# CoQ9

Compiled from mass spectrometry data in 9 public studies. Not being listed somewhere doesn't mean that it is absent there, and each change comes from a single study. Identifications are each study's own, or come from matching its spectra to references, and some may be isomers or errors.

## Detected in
- liver (Mus musculus); 3 studies
- whole body (Haemonchus contortus); 1 study
- adrenal gland (Mus musculus); 1 study
- brain (Mus musculus); 1 study
- brown adipose tissue (Mus musculus); 1 study
- eye (Mus musculus); 1 study
- feces (Mus musculus); 1 study
- kidney (Mus musculus); 1 study
- skeletal muscle (Mus musculus); 1 study
- small intestine (Mus musculus); 1 study
- testis (Mus musculus); 1 study
- adipose tissue (Mus musculus); 1 study
- inguinal adipose tissue (Mus musculus); 1 study
- perigonadal adipose tissue (Mus musculus); 1 study
- lung (Mus musculus); 1 study
- blood plasma (Rattus norvegicus); 1 study

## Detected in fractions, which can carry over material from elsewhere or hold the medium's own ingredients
- heart, mitochondria (Mus musculus); 1 study

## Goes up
- plasma of adult male Sprague-Dawley rats | chronic unpredictable mild stress vs unstressed control, both given saline | 1.8x (n=8)